== Glmn, Glomulin, FKBP associated protein, Rattus norvegicus [D3ZKQ3] ==

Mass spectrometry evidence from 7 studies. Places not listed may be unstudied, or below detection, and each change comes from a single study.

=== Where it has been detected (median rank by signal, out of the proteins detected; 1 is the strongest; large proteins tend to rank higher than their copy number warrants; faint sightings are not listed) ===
- heart primordium [rank 2800 of 7200 (1 study)]
- frontal cortex [rank 2900 of 6700 (1 study)]
- neurointermediate lobe of pituitary [rank 3100 of 7400 (2 studies, 2200 to 3900)]
- primitive heart tube [rank 3500 of 7100 (1 study)]
- spinal cord [rank 3500 of 6900 (2 studies, 3400 to 3600)]
- INS-1E cells [rank 5200 of 10000 (1 study)]

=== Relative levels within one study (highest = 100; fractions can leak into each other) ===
- fractions of INS-1E cells: cytoplasm 100, whole 37, nucleus 20, membranes 8

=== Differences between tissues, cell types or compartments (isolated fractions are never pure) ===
- Rattus norvegicus INS-1E cells | cytoplasm vs total lysate | 2.1x higher (n=3)
- Rattus norvegicus INS-1E cells | membrane fraction vs total lysate | 6x lower (n=3)
- Rattus norvegicus INS-1E cells | nucleus vs total lysate | 2x lower (n=3)